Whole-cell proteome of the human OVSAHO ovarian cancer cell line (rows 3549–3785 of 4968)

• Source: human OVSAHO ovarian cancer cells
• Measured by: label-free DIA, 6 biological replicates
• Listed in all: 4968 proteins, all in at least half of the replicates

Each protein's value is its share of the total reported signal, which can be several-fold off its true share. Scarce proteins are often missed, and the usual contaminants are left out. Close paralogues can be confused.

gene_name	protein_name	amount (ppm)	found_in
NGDN	Neuroguidin	21	6/6
VPS18	Vacuolar protein sorting-associated protein 18 homolog	21	6/6
NF1	Neurofibromin	21	6/6
AKAP8	A-kinase anchor protein 8	21	6/6
TMEM14C	Transmembrane protein 14C	21	5/6
PLEKHG2	Pleckstrin homology domain-containing family G member 2	21	6/6
PPP4R3B/PPP4R3A	Serine/threonine-protein phosphatase 4 regulatory subunit 3B	21	6/6
NDUFA7	NADH dehydrogenase [ubiquinone] 1 alpha subcomplex subunit 7	21	6/6
LMAN2L	VIP36-like protein	21	5/6
EXD2	Exonuclease 3'-5' domain-containing protein 2	21	6/6
SCAF11	Protein SCAF11	21	6/6
NUBP1	Cytosolic Fe-S cluster assembly factor NUBP1	21	6/6
MLH1	DNA mismatch repair protein Mlh1	21	5/6
MRPS21	Small ribosomal subunit protein bS21m	21	6/6
PPP2R5E	Serine/threonine-protein phosphatase 2A 56 kDa regulatory subunit epsilon isoform	21	6/6
STXBP1	Syntaxin-binding protein 1	21	6/6
MRPL14	Large ribosomal subunit protein uL14m	21	6/6
MAPKAPK2/MAPKAPK3	MAP kinase-activated protein kinase 2	21	6/6
PPM1A	Protein phosphatase 1A	21	6/6
GBP5	Guanylate-binding protein 5	21	4/6
PDLIM2	PDZ and LIM domain protein 2	21	6/6
ATXN7L3B	Ataxin-7-like protein 3B	21	6/6
NRBP2	Nuclear receptor-binding protein 2	21	6/6
SMARCAD1	SWI/SNF-related matrix-associated actin-dependent regulator of chromatin subfamily A containing DEAD/H box 1	21	5/6
SCAMP4	Secretory carrier-associated membrane protein 4	21	6/6
NMNAT1	Nicotinamide/nicotinic acid mononucleotide adenylyltransferase 1	21	6/6
TRRAP	Transformation/transcription domain-associated protein	21	6/6
PRPSAP2	Phosphoribosyl pyrophosphate synthase-associated protein 2	20	6/6
EPM2AIP1	EPM2A-interacting protein 1	20	6/6
SRFBP1	Serum response factor-binding protein 1	20	6/6
ACBD7	Acyl-CoA-binding domain-containing protein 7	20	6/6
CCNK	Cyclin-K	20	5/6
BASP1	Brain acid soluble protein 1	20	6/6
LARP7	La-related protein 7	20	6/6
NUCKS1	Nuclear ubiquitous casein and cyclin-dependent kinase substrate 1	20	6/6
FAM83H	Protein FAM83H	20	6/6
TUBB3	Tubulin beta-3 chain	20	6/6
VPS11	Vacuolar protein sorting-associated protein 11 homolog	20	6/6
TP53RK	EKC/KEOPS complex subunit TP53RK	20	6/6
ATP6V1D	V-type proton ATPase subunit D	20	6/6
CNOT9	CCR4-NOT transcription complex subunit 9	20	6/6
ATP6V1G1	V-type proton ATPase subunit G 1	20	6/6
PTBP3	Polypyrimidine tract-binding protein 3	20	6/6
BCL2L13	Bcl-2-like protein 13	20	5/6
GGA2	ADP-ribosylation factor-binding protein GGA2	20	6/6
FXR2	RNA-binding protein FXR2	20	6/6
ATE1	Arginyl-tRNA--protein transferase 1	20	6/6
COG7	Conserved oligomeric Golgi complex subunit 7	20	6/6
SPART	Spartin	20	6/6
SMARCD2	SWI/SNF-related matrix-associated actin-dependent regulator of chromatin subfamily D member 2	20	6/6
ANK3	Ankyrin-3	20	6/6
COL6A3	Collagen alpha-3(VI) chain	20	3/6
RPS19BP1	Active regulator of SIRT1	20	6/6
COMMD1	COMM domain-containing protein 1	20	6/6
ACP6	Lysophosphatidic acid phosphatase type 6	20	6/6
RANBP6	Ran-binding protein 6	20	4/6
MRPS35	Small ribosomal subunit protein mS35	20	6/6
RTF2	Replication termination factor 2	20	6/6
CCN1	CCN family member 1	20	3/6
DDX10	Probable ATP-dependent RNA helicase DDX10	20	6/6
HPDL	4-hydroxyphenylpyruvate dioxygenase-like protein	20	6/6
LYAR	Cell growth-regulating nucleolar protein	20	6/6
TMEM165	Putative divalent cation/proton antiporter TMEM165	20	6/6
MZT2A	Mitotic-spindle organizing protein 2A	20	6/6
WDFY1	WD repeat and FYVE domain-containing protein 1	20	6/6
CT45A8/CT45A9/CT45A2	Cancer/testis antigen family 45 member A8	20	6/6
SCARB1	Scavenger receptor class B member 1	20	6/6
ADPGK	ADP-dependent glucokinase	20	5/6
ATG7	Ubiquitin-like modifier-activating enzyme ATG7	20	6/6
DIS3L2	DIS3-like exonuclease 2	20	6/6
MEMO1	Protein MEMO1	20	6/6
WASHC5	WASH complex subunit 5	20	6/6
PALS2	Protein PALS2	20	6/6
AGO3/AGO2/AGO1	Protein argonaute-3	20	6/6
MED17	Mediator of RNA polymerase II transcription subunit 17	20	6/6
SYNPO	Synaptopodin	20	5/6
GINS4	DNA replication complex GINS protein SLD5	20	3/6
SRXN1	Sulfiredoxin-1	20	4/6
LIMD1	LIM domain-containing protein 1	20	6/6
CHPF2	Chondroitin sulfate glucuronyltransferase	19	6/6
DHODH	Dihydroorotate dehydrogenase (quinone), mitochondrial	19	6/6
PDK1	[Pyruvate dehydrogenase (acetyl-transferring)] kinase isozyme 1, mitochondrial	19	6/6
RCOR1	REST corepressor 1	19	6/6
TRIP4	Activating signal cointegrator 1	19	4/6
SH3BP4	SH3 domain-binding protein 4	19	6/6
MED23	Mediator of RNA polymerase II transcription subunit 23	19	6/6
CDC42EP4	Cdc42 effector protein 4	19	6/6
SIRT5	NAD-dependent protein deacylase sirtuin-5, mitochondrial	19	6/6
ZCCHC3	Zinc finger CCHC domain-containing protein 3	19	6/6
THBS1	Thrombospondin-1	19	6/6
RIPOR1	Rho family-interacting cell polarization regulator 1	19	3/6
MOCS2	Molybdopterin synthase catalytic subunit	19	6/6
ANKRD28	Serine/threonine-protein phosphatase 6 regulatory ankyrin repeat subunit A	19	6/6
SPC25	Kinetochore protein Spc25	19	6/6
MAP3K4	Mitogen-activated protein kinase kinase kinase 4	19	6/6
EXOC5	Exocyst complex component 5	19	6/6
PCDH7	Protocadherin-7	19	6/6
ARRB2	Beta-arrestin-2	19	6/6
HTATIP2	Protein HTATIP2	19	6/6
KNOP1	Lysine-rich nucleolar protein 1	19	5/6
SMG6	Telomerase-binding protein EST1A	19	4/6
TJAP1	Tight junction-associated protein 1	19	6/6
RBBP6	E3 ubiquitin-protein ligase RBBP6	19	6/6
DHX38	Pre-mRNA-splicing factor ATP-dependent RNA helicase PRP16	19	6/6
UTP23	rRNA-processing protein UTP23 homolog	19	6/6
TDRKH	Tudor and KH domain-containing protein	19	6/6
PTGR3	Prostaglandin reductase 3	19	6/6
OCLN	Occludin	19	6/6
C9orf78	Splicing factor C9orf78	19	5/6
MAP2	Microtubule-associated protein 2	19	5/6
KGD4	Alpha-ketoglutarate dehydrogenase component 4	19	6/6
MTPAP	Poly(A) RNA polymerase, mitochondrial	19	6/6
ABAT	4-aminobutyrate aminotransferase, mitochondrial	19	6/6
FMNL2	Formin-like protein 2	19	6/6
SDAD1	Protein SDA1 homolog	19	6/6
IFT22	Intraflagellar transport protein 22 homolog	19	5/6
PSMG4	Proteasome assembly chaperone 4	19	6/6
RARS2	Probable arginine--tRNA ligase, mitochondrial	19	6/6
PRTFDC1	Phosphoribosyltransferase domain-containing protein 1	19	5/6
MSI2	RNA-binding protein Musashi homolog 2	19	6/6
KIF3A	Kinesin-like protein KIF3A	19	6/6
LMF2	Lipase maturation factor 2	19	5/6
DYNLT1	Dynein light chain Tctex-type 1	19	6/6
SFXN3	Sideroflexin-3	19	6/6
B3GAT3	Galactosylgalactosylxylosylprotein 3-beta-glucuronosyltransferase 3	19	5/6
ATP2C1	Calcium-transporting ATPase type 2C member 1	19	6/6
FBN2	Fibrillin-2	19	6/6
PLEKHA1	Pleckstrin homology domain-containing family A member 1	19	6/6
MTG2	Mitochondrial ribosome-associated GTPase 2	19	6/6
TRMT61A	tRNA (adenine(58)-N(1))-methyltransferase catalytic subunit TRMT61A	19	6/6
DHRS4	Dehydrogenase/reductase SDR family member 4	19	6/6
MEN1	Menin	19	6/6
MTR	Methionine synthase	19	5/6
PPIL3	Peptidyl-prolyl cis-trans isomerase-like 3	19	6/6
SEC24B	Protein transport protein Sec24B	19	6/6
NME7	Nucleoside diphosphate kinase homolog 7	19	3/6
NDUFA6	NADH dehydrogenase [ubiquinone] 1 alpha subcomplex subunit 6	19	6/6
VPS53	Vacuolar protein sorting-associated protein 53 homolog	19	6/6
RBM33	RNA-binding protein 33	19	6/6
KIRREL1	Kin of IRRE-like protein 1	19	6/6
FTL	Ferritin light chain	18	5/6
PPP4R2	Serine/threonine-protein phosphatase 4 regulatory subunit 2	18	6/6
ARHGEF12	Rho guanine nucleotide exchange factor 12	18	5/6
GSTM1/GSTM2/GSTM4	Glutathione S-transferase Mu 1	18	6/6
APP	Amyloid-beta precursor protein	18	6/6
GLIPR2	Golgi-associated plant pathogenesis-related protein 1	18	5/6
AUP1	Lipid droplet-regulating VLDL assembly factor AUP1	18	6/6
DTWD2	tRNA-uridine aminocarboxypropyltransferase 2	18	6/6
UGGT2	UDP-glucose:glycoprotein glucosyltransferase 2	18	6/6
MRPL57	Large ribosomal subunit protein mL63	18	6/6
SPATS2L	SPATS2-like protein	18	5/6
CIAO2A	Cytosolic iron-sulfur assembly component 2A	18	6/6
UBE3A	Ubiquitin-protein ligase E3A	18	6/6
ALKBH5	RNA demethylase ALKBH5	18	6/6
RIDA	2-iminobutanoate/2-iminopropanoate deaminase	18	5/6
VPS28	Vacuolar protein sorting-associated protein 28 homolog	18	6/6
AKT1S1	Proline-rich AKT1 substrate 1	18	6/6
SEL1L	Protein sel-1 homolog 1	18	6/6
STOM	Stomatin	18	6/6
KTI12	Protein KTI12 homolog	18	5/6
CHCHD4	Mitochondrial intermembrane space import and assembly protein 40	18	4/6
SLC26A2	Sulfate transporter	18	6/6
LRRC1	Leucine-rich repeat-containing protein 1	18	5/6
ANKRD52	Serine/threonine-protein phosphatase 6 regulatory ankyrin repeat subunit C	18	6/6
BRD8	Bromodomain-containing protein 8	18	6/6
TJP2	Tight junction protein 2	18	6/6
OVCA2	Esterase OVCA2	18	5/6
LZIC	Protein LZIC	18	6/6
NFKB1	Nuclear factor NF-kappa-B p105 subunit	18	6/6
PDS5B	Sister chromatid cohesion protein PDS5 homolog B	18	6/6
COMTD1	Catechol O-methyltransferase domain-containing protein 1	18	6/6
HELLS	Lymphoid-specific helicase	18	6/6
DNMBP	Dynamin-binding protein	18	3/6
MRPS18C	Small ribosomal subunit protein bS18m	18	6/6
GSTZ1	Maleylacetoacetate isomerase	18	6/6
TRIM24	Transcription intermediary factor 1-alpha	18	6/6
YEATS4	YEATS domain-containing protein 4	18	6/6
TTC38	Tetratricopeptide repeat protein 38	18	6/6
COG2	Conserved oligomeric Golgi complex subunit 2	18	6/6
SMAP	Small acidic protein	18	6/6
S100A3	Protein S100-A3	18	4/6
URB2	Unhealthy ribosome biogenesis protein 2 homolog	18	5/6
PLK1	Serine/threonine-protein kinase PLK1	18	6/6
MAD1L1	Mitotic spindle assembly checkpoint protein MAD1	18	6/6
B2M	Beta-2-microglobulin	18	6/6
CMTM6	CKLF-like MARVEL transmembrane domain-containing protein 6	18	6/6
VPS36	Vacuolar protein-sorting-associated protein 36	18	6/6
RAB3B	Ras-related protein Rab-3B	18	3/6
ATP6V1C1	V-type proton ATPase subunit C 1	18	6/6
FAM136A	Protein FAM136A	18	6/6
GTPBP10	GTP-binding protein 10	18	6/6
SAAL1	Protein SAAL1	18	4/6
DHX57	Putative ATP-dependent RNA helicase DHX57	18	6/6
CMSS1	Protein CMSS1	17	5/6
PARG	Poly(ADP-ribose) glycohydrolase	17	6/6
NT5DC2	5'-nucleotidase domain-containing protein 2	17	6/6
SPATA20	Spermatogenesis-associated protein 20	17	5/6
HDAC7	Histone deacetylase 7	17	6/6
ABI2	Abl interactor 2	17	6/6
SH3BP1	SH3 domain-binding protein 1	17	6/6
ELOVL1	Very long chain fatty acid elongase 1	17	6/6
B4GAT1	Beta-1,4-glucuronyltransferase 1	17	6/6
GALM	Galactose mutarotase	17	6/6
ARHGEF16	Rho guanine nucleotide exchange factor 16	17	4/6
GSTM4	Glutathione S-transferase Mu 4	17	6/6
AIDA	Axin interactor, dorsalization-associated protein	17	6/6
WFDC2	WAP four-disulfide core domain protein 2	17	6/6
UTP25	U3 small nucleolar RNA-associated protein 25 homolog	17	6/6
TTC39C	Tetratricopeptide repeat protein 39C	17	6/6
SVIP	Small VCP/p97-interacting protein	17	4/6
BPHL	Serine hydrolase BPHL	17	6/6
DDX52	Probable ATP-dependent RNA helicase DDX52	17	6/6
ZHX2	Zinc fingers and homeoboxes protein 2	17	5/6
CEBPB	CCAAT/enhancer-binding protein beta	17	6/6
ADGRG1	Adhesion G-protein coupled receptor G1	17	6/6
TCF12	Transcription factor 12	17	5/6
SERPINB8	Serpin B8	17	6/6
LDB1	LIM domain-binding protein 1	17	6/6
DHX37	Probable ATP-dependent RNA helicase DHX37	17	5/6
PEG10	Retrotransposon-derived protein PEG10	17	6/6
RAF1	RAF proto-oncogene serine/threonine-protein kinase	17	6/6
NEDD4L	E3 ubiquitin-protein ligase NEDD4-like	17	6/6
NDC80	Kinetochore protein NDC80 homolog	17	6/6
ZNHIT2	Zinc finger HIT domain-containing protein 2	17	4/6
NCBP3	Nuclear cap-binding protein subunit 3	17	6/6
MPV17L2	Mpv17-like protein 2	17	5/6
MARK2	Serine/threonine-protein kinase MARK2	17	6/6
AGPAT5	1-acyl-sn-glycerol-3-phosphate acyltransferase epsilon	17	6/6
GPRC5A	Retinoic acid-induced protein 3	17	5/6
UBE2A	Ubiquitin-conjugating enzyme E2 A	17	4/6
FOXRED1	FAD-dependent oxidoreductase domain-containing protein 1	17	5/6
NOTCH2	Neurogenic locus notch homolog protein 2	17	5/6
DERL2	Derlin-2	17	5/6
ATXN2	Ataxin-2	17	6/6
BICD2	Protein bicaudal D homolog 2	17	5/6
GDAP2	Ganglioside-induced differentiation-associated protein 2	17	6/6
ADA	Adenosine deaminase	17	6/6